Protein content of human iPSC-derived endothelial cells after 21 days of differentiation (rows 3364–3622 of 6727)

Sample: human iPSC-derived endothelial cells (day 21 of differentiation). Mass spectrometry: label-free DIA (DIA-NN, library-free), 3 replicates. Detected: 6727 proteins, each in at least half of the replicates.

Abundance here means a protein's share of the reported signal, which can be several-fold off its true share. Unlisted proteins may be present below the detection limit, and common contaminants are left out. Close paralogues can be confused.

Symbol	Protein id	Protein name	Share (ppm)
PAM16	Q9Y3D7	Mitochondrial import inner membrane translocase subunit TIM16	22
CFDP1	Q9UEE9	Craniofacial development protein 1	22
ERG	P11308	Transcriptional regulator ERG	22
BTD	P43251	Biotinidase	22
ARIH2	O95376	E3 ubiquitin-protein ligase ARIH2	22
ZNF622	Q969S3	Cytoplasmic 60S subunit biogenesis factor ZNF622	22
EML6	Q6ZMW3	Echinoderm microtubule-associated protein-like 6	22
APBB2	Q92870	Amyloid beta precursor protein binding family B member 2	22
ABHD14B	Q96IU4	Putative protein-lysine deacylase ABHD14B	22
CLASP2	O75122	CLIP-associating protein 2	22
PDS5B	Q9NTI5	Sister chromatid cohesion protein PDS5 homolog B	22
TAB1	Q15750	TGF-beta-activated kinase 1 and MAP3K7-binding protein 1	22
DUSP16	Q9BY84	Dual specificity protein phosphatase 16	22
UCK2	Q9BZX2	Uridine-cytidine kinase 2	22
PPT2	Q9UMR5	Lysosomal thioesterase PPT2	22
DGAT1	O75907	Diacylglycerol O-acyltransferase 1	22
WASL	O00401	Actin nucleation-promoting factor WASL	22
SLC46A3	Q7Z3Q1	Lysosomal proton-coupled steroid conjugate and bile acid symporter SLC46A3	22
GBA2	Q9HCG7	Non-lysosomal glucosylceramidase	22
RPP25	Q9BUL9	Ribonuclease P protein subunit p25	22
ADNP	Q9H2P0	Activity-dependent neuroprotector homeobox protein	22
UBP1	Q9NZI7	Upstream-binding protein 1	22
LIN28B	Q6ZN17	Protein lin-28 homolog B	22
TIMM21	Q9BVV7	Mitochondrial import inner membrane translocase subunit Tim21	22
RBMS2	Q15434	RNA-binding motif, single-stranded-interacting protein 2	22
SPATS2	Q86XZ4	Spermatogenesis-associated serine-rich protein 2	22
INTS1	Q8N201	Integrator complex subunit 1	22
TOE1	Q96GM8	Target of EGR1 protein 1	22
FCHSD1	Q86WN1	F-BAR and double SH3 domains protein 1	22
CNPY4	Q8N129	Protein canopy homolog 4	22
EDC3	Q96F86	Enhancer of mRNA-decapping protein 3	22
RP2	O75695	Protein XRP2	22
DDX41	Q9UJV9	Probable ATP-dependent RNA helicase DDX41	22
GMPR2	Q9P2T1	GMP reductase 2	22
CDK2	P24941	Cyclin-dependent kinase 2	22
RCN2	Q14257	Reticulocalbin-2	21
GABPA	Q06546	GA-binding protein alpha chain	21
MED17	Q9NVC6	Mediator of RNA polymerase II transcription subunit 17	21
TBCD	Q9BTW9	Tubulin-specific chaperone D	21
AGFG2	O95081	Arf-GAP domain and FG repeat-containing protein 2	21
PGAM5	Q96HS1	Serine/threonine-protein phosphatase PGAM5, mitochondrial	21
SPRYD4	Q8WW59	SPRY domain-containing protein 4	21
RIPOR1	Q6ZS17	Rho family-interacting cell polarization regulator 1	21
ALDH1L1	O75891	Cytosolic 10-formyltetrahydrofolate dehydrogenase	21
WDR46	O15213	WD repeat-containing protein 46	21
SIPA1	Q96FS4	Signal-induced proliferation-associated protein 1	21
TFB1M	Q8WVM0	Dimethyladenosine transferase 1, mitochondrial	21
IRF2BP1	Q8IU81	Interferon regulatory factor 2-binding protein 1	21
TSPAN6	O43657	Tetraspanin-6	21
ROMO1	P60602	Reactive oxygen species modulator 1	21
FUT11	Q495W5	GDP-fucose protein O-fucosyltransferase 4	21
PDGFRB	P09619	Platelet-derived growth factor receptor beta	21
XYLT2	Q9H1B5	Xylosyltransferase 2	21
EXOSC9	Q06265	Exosome complex component RRP45	21
HTATSF1	O43719	17S U2 SnRNP complex component HTATSF1	21
SULF1	Q8IWU6	Extracellular sulfatase Sulf-1	21
PLGRKT	Q9HBL7	Plasminogen receptor (KT)	21
PDPK1	O15530	3-phosphoinositide-dependent protein kinase 1	21
NOB1	Q9ULX3	RNA-binding protein NOB1	21
WASHC2A	Q641Q2	WASH complex subunit 2A	21
CCDC137	Q6PK04	Coiled-coil domain-containing protein 137	21
M6PR	P20645	Cation-dependent mannose-6-phosphate receptor	21
AGPAT5	Q9NUQ2	1-acyl-sn-glycerol-3-phosphate acyltransferase epsilon	21
INPPL1	O15357	Phosphatidylinositol 3,4,5-trisphosphate 5-phosphatase 2	21
TMOD1	P28289	Tropomodulin-1	21
RBM15B	Q8NDT2	Putative RNA-binding protein 15B	21
PFDN2	Q9UHV9	Prefoldin subunit 2	21
AVL9	Q8NBF6	Late secretory pathway protein AVL9 homolog	21
NELFA	Q9H3P2	Negative elongation factor A	21
TNS3	Q68CZ2	Tensin-3	21
LCLAT1	Q6UWP7	Lysocardiolipin acyltransferase 1	21
MIS18BP1	Q6P0N0	Mis18-binding protein 1	21
RNF40	O75150	E3 ubiquitin-protein ligase BRE1B	21
WDR37	Q9Y2I8	WD repeat-containing protein 37	21
AARS2	Q5JTZ9	Alanine--tRNA ligase, mitochondrial	21
FAF1	Q9UNN5	FAS-associated factor 1	21
LSG1	Q9H089	Large subunit GTPase 1 homolog	21
OVCA2	Q8WZ82	Esterase OVCA2	21
CLN8	Q9UBY8	Protein CLN8	21
TAF9/TAF9B	Q16594	Transcription initiation factor TFIID subunit 9	21
STK38	Q15208	Serine/threonine-protein kinase 38	21
ZFPL1	O95159	Zinc finger protein-like 1	21
ATP11C	Q8NB49	Phospholipid-transporting ATPase IG	21
TBCA	O75347	Tubulin-specific chaperone A	21
EGLN1	Q9GZT9	Egl nine homolog 1	21
CYHR1	Q6ZMK1		21
RRAGA	Q7L523	Ras-related GTP-binding protein A	21
EFHD2	Q96C19	EF-hand domain-containing protein D2	21
PRKCA	P17252	Protein kinase C alpha type	21
RPTOR	Q8N122	Regulatory-associated protein of mTOR	21
PIP4P1	Q86T03	Type 1 phosphatidylinositol 4,5-bisphosphate 4-phosphatase	21
TARS2	Q9BW92	Threonine--tRNA ligase, mitochondrial	21
AK5	Q9Y6K8	Adenylate kinase isoenzyme 5	21
SPRYD7	Q5W111	SPRY domain-containing protein 7	21
HPF1	Q9NWY4	Histone PARylation factor 1	21
EMC8	O43402	ER membrane protein complex subunit 8	21
NAV1	Q8NEY1	Neuron navigator 1	21
THOC5	Q13769	THO complex subunit 5	21
CHTOP	Q9Y3Y2	Chromatin target of PRMT1 protein	21
PEAK1	Q9H792	Inactive tyrosine-protein kinase PEAK1	21
HYCC1	Q9BYI3	Hyccin	21
PLIN2	Q99541	Perilipin-2	21
FCF1	Q9Y324	rRNA-processing protein FCF1 homolog	21
SMAP1	Q8IYB5	Stromal membrane-associated protein 1	21
TMED3	Q9Y3Q3	Transmembrane emp24 domain-containing protein 3	21
CDC123	O75794	Translation initiation factor eIF2 assembly protein	21
TRMT112	Q9UI30	Multifunctional methyltransferase subunit TRM112-like protein	21
PARS2	Q7L3T8	Probable proline--tRNA ligase, mitochondrial	21
DIMT1	Q9UNQ2	Dimethyladenosine transferase	21
RELCH	Q9P260	RAB11-binding protein RELCH	20
DDX51	Q8N8A6	ATP-dependent RNA helicase DDX51	20
ABCA1	O95477	Phospholipid-transporting ATPase ABCA1	20
PLCB2	Q00722	1-phosphatidylinositol 4,5-bisphosphate phosphodiesterase beta-2	20
CHMP2A	O43633	Charged multivesicular body protein 2a	20
ALDH1A1/ALDH2	P00352	Aldehyde dehydrogenase 1A1	20
POLR1B	Q9H9Y6	DNA-directed RNA polymerase I subunit RPA2	20
RAB3A	P20336	Ras-related protein Rab-3A	20
B4GALT7	Q9UBV7	Beta-1,4-galactosyltransferase 7	20
TRIP10	Q15642	Cdc42-interacting protein 4	20
FASTKD2	Q9NYY8	FAST kinase domain-containing protein 2, mitochondrial	20
SMG9	Q9H0W8	Nonsense-mediated mRNA decay factor SMG9	20
NUBP1	P53384	Cytosolic Fe-S cluster assembly factor NUBP1	20
TIMM13	Q9Y5L4	Mitochondrial import inner membrane translocase subunit Tim13	20
MAD1L1	Q9Y6D9	Mitotic spindle assembly checkpoint protein MAD1	20
NUCB1	Q02818	Nucleobindin-1	20
BTAF1	O14981	TATA-binding protein-associated factor 172	20
PPIP5K2	O43314	Inositol hexakisphosphate and diphosphoinositol-pentakisphosphate kinase 2	20
PAPOLA	P51003	Poly(A) polymerase alpha	20
VIPAS39	Q9H9C1	Spermatogenesis-defective protein 39 homolog	20
RAB5IF	Q9BUV8	GEL complex subunit OPTI	20
HDHD2	Q9H0R4	Haloacid dehalogenase-like hydrolase domain-containing protein 2	20
GPAT4	Q86UL3	Glycerol-3-phosphate acyltransferase 4	20
RINT1	Q6NUQ1	RAD50-interacting protein 1	20
VKORC1	Q9BQB6	Vitamin K epoxide reductase complex subunit 1	20
ZMYM2	Q9UBW7	Zinc finger MYM-type protein 2	20
TOX4	O94842	TOX high mobility group box family member 4	20
SRPK1	Q96SB4	SRSF protein kinase 1	20
COX7A2	P14406	Cytochrome c oxidase subunit 7A2, mitochondrial	20
RBM34	P42696	RNA-binding protein 34	20
PRKAB2	O43741	5'-AMP-activated protein kinase subunit beta-2	20
DLG3	Q92796	Disks large homolog 3	20
SMARCAD1	Q9H4L7	SWI/SNF-related matrix-associated actin-dependent regulator of chromatin subfamily A containing DEAD/H box 1	20
MDN1	Q9NU22	Midasin	20
FAM162A	Q96A26	Protein FAM162A	20
C17orf75	Q9HAS0	Protein Njmu-R1	20
GDF15	Q99988	Growth/differentiation factor 15	20
PRKRA	O75569	Interferon-inducible double-stranded RNA-dependent protein kinase activator A	20
ARVCF	O00192	Splicing regulator ARVCF	20
FYN	P06241	Tyrosine-protein kinase Fyn	20
ZC3HC1	Q86WB0	Zinc finger C3HC-type protein 1	20
RNGTT	O60942	mRNA-capping enzyme	20
AKAP13	Q12802	A-kinase anchor protein 13	20
MED16	Q9Y2X0	Mediator of RNA polymerase II transcription subunit 16	20
PRR14	Q9BWN1	Proline-rich protein 14	20
HSP90AB4P	Q58FF6	Putative heat shock protein HSP 90-beta 4	20
CLUH	O75153	Clustered mitochondria protein homolog	20
KIAA2013	Q8IYS2	Uncharacterized protein KIAA2013	20
MPI	P34949	Mannose-6-phosphate isomerase	20
ACYP1	P07311	Acylphosphatase-1	20
PANX1	Q96RD7	Pannexin-1	20
REPS1	Q96D71	RalBP1-associated Eps domain-containing protein 1	20
SLC25A46	Q96AG3	Mitochondrial outer membrane protein SLC25A46	20
PLEKHA1	Q9HB21	Pleckstrin homology domain-containing family A member 1	20
ENY2	Q9NPA8	Transcription and mRNA export factor ENY2	20
POLR1F	Q3B726	DNA-directed RNA polymerase I subunit RPA43	20
CHUK	O15111	Inhibitor of nuclear factor kappa-B kinase subunit alpha	20
RAF1/ARAF/BRAF	P04049	RAF proto-oncogene serine/threonine-protein kinase	20
POLR3F	Q9H1D9	DNA-directed RNA polymerase III subunit RPC6	20
MBLAC2	Q68D91	Acyl-coenzyme A thioesterase MBLAC2	20
YJU2B	P13994	Probable splicing factor YJU2B	20
KLC4	Q9NSK0	Kinesin light chain 4	20
ZNF598	Q86UK7	E3 ubiquitin-protein ligase ZNF598	20
METTL9	Q9H1A3	Protein-L-histidine N-pros-methyltransferase	20
PLCD1	P51178	1-phosphatidylinositol 4,5-bisphosphate phosphodiesterase delta-1	20
ARMT1	Q9H993	Damage-control phosphatase ARMT1	19
NEDD8	Q15843	Ubiquitin-like protein NEDD8	19
URB2	Q14146	Unhealthy ribosome biogenesis protein 2 homolog	19
JCAD	Q9P266	Junctional cadherin 5-associated protein	19
SPOUT1	Q5T280	28S rRNA (uridine-N(3))-methyltransferase	19
DYNLL1	P63167	Dynein light chain 1, cytoplasmic	19
HSPA2	P54652	Heat shock-related 70 kDa protein 2	19
TOMM7	Q9P0U1	Mitochondrial import receptor subunit TOM7 homolog	19
MPP1	Q00013	55 kDa erythrocyte membrane protein	19
ASL	P04424	Argininosuccinate lyase	19
NT5C	Q8TCD5	5'(3')-deoxyribonucleotidase, cytosolic type	19
CRYL1	Q9Y2S2	Lambda-crystallin homolog	19
BAK1	Q16611	Bcl-2 homologous antagonist/killer	19
SGTA	O43765	Small glutamine-rich tetratricopeptide repeat-containing protein alpha	19
TRPT1	Q86TN4	tRNA 2'-phosphotransferase 1	19
NTN4	Q9HB63	Netrin-4	19
GREM1	O60565	Gremlin-1	19
FNTA	P49354	Protein farnesyltransferase/geranylgeranyltransferase type-1 subunit alpha	19
GALNT6	Q8NCL4	Polypeptide N-acetylgalactosaminyltransferase 6	19
MRPS33	Q9Y291	Small ribosomal subunit protein mS33	19
UBAP2	Q5T6F2	Ubiquitin-associated protein 2	19
OAS2	P29728	2'-5'-oligoadenylate synthase 2	19
WNT5B	Q9H1J7	Protein Wnt-5b	19
HPDL	Q96IR7	4-hydroxyphenylpyruvate dioxygenase-like protein	19
USP24	Q9UPU5	Ubiquitin carboxyl-terminal hydrolase 24	19
AFAP1L1	Q8TED9	Actin filament-associated protein 1-like 1	19
SLC25A17	O43808	Peroxisomal membrane protein PMP34	19
MCRIP1	C9JLW8	Mapk-regulated corepressor-interacting protein 1	19
SNTB1	Q13884	Beta-1-syntrophin	19
CASP7	P55210	Caspase-7	19
GTF2E2	P29084	Transcription initiation factor IIE subunit beta	19
CWC27	Q6UX04	Spliceosome-associated protein CWC27 homolog	19
SEC14L2	O76054	SEC14-like protein 2	19
TIMM17B	O60830	Mitochondrial import inner membrane translocase subunit Tim17-B	19
DGUOK	Q16854	Deoxyguanosine kinase, mitochondrial	19
MYD88	Q99836	Myeloid differentiation primary response protein MyD88	19
EMP3	P54852	Epithelial membrane protein 3	19
BNIP1	Q12981	Vesicle transport protein SEC20	19
SWAP70	Q9UH65	Switch-associated protein 70	19
SLX9	Q9NSI2	Ribosome biogenesis protein SLX9 homolog	19
DERL2	Q9GZP9	Derlin-2	19
ASF1A	Q9Y294	Histone chaperone ASF1A	19
ACSS3	Q9H6R3	Acyl-CoA synthetase short-chain family member 3, mitochondrial	19
DHPS	P49366	Deoxyhypusine synthase	19
MB21D2	Q8IYB1	Nucleotidyltransferase MB21D2	19
MTPAP	Q9NVV4	Poly(A) RNA polymerase, mitochondrial	19
TRMT1L	Q7Z2T5	tRNA (guanine(27)-N(2))-dimethyltransferase	19
CTBS	Q01459	Di-N-acetylchitobiase	19
MRPL27	Q9P0M9	Large ribosomal subunit protein bL27m	19
CAND2/CAND1	O75155	Cullin-associated NEDD8-dissociated protein 2	19
OAS3	Q9Y6K5	2'-5'-oligoadenylate synthase 3	19
CAMK2G	Q13555	Calcium/calmodulin-dependent protein kinase type II subunit gamma	19
PPTC7	Q8NI37	Protein phosphatase PTC7 homolog	19
ZDHHC21	Q8IVQ6	Palmitoyltransferase ZDHHC21	19
TMEM219	Q86XT9	Insulin-like growth factor-binding protein 3 receptor	19
MMP2	P08253	72 kDa type IV collagenase	19
INTS5	Q6P9B9	Integrator complex subunit 5	19
TMSB10	P63313	Thymosin beta-10	19
UPF2	Q9HAU5	Regulator of nonsense transcripts 2	19
FAM210B	Q96KR6	Protein FAM210B, mitochondrial	19
COX11	Q9Y6N1	Cytochrome c oxidase assembly protein COX11, mitochondrial	19
TRAF2	Q12933	TNF receptor-associated factor 2	19
ARAF	P10398	Serine/threonine-protein kinase A-Raf	19
OGT	O15294	UDP-N-acetylglucosamine--peptide N-acetylglucosaminyltransferase 110 kDa subunit	19
PALS2	Q9NZW5	Protein PALS2	19
BMP1	P13497	Bone morphogenetic protein 1	19
UBE2O	Q9C0C9	(E3-independent) E2 ubiquitin-conjugating enzyme	19
STARD3NL	O95772	STARD3 N-terminal-like protein	19
EIF2D	P41214	Eukaryotic translation initiation factor 2D	19
PPP1R14B	Q96C90	Protein phosphatase 1 regulatory subunit 14B	19
NT5DC3	Q86UY8	5'-nucleotidase domain-containing protein 3	19
TRIM16	O95361	Tripartite motif-containing protein 16	19
STRN4	Q9NRL3	Striatin-4	19
AACS	Q86V21	Acetoacetyl-CoA synthetase	19
G6PC3	Q9BUM1	Glucose-6-phosphatase 3	19
SLC9A1	P19634	Sodium/hydrogen exchanger 1	19
ADAM23	O75077	Disintegrin and metalloproteinase domain-containing protein 23	19
PTGR2	Q8N8N7	Prostaglandin reductase 2	19
ARFGEF1	Q9Y6D6	Brefeldin A-inhibited guanine nucleotide-exchange protein 1	19
SNX24	Q9Y343	Sorting nexin-24	19
SPART	Q8N0X7	Spartin	19
MED14	O60244	Mediator of RNA polymerase II transcription subunit 14	19
COL11A1	P12107	Collagen alpha-1(XI) chain	19
CANT1	Q8WVQ1	Soluble calcium-activated nucleotidase 1	19
B3GLCT	Q6Y288	Beta-1,3-glucosyltransferase	18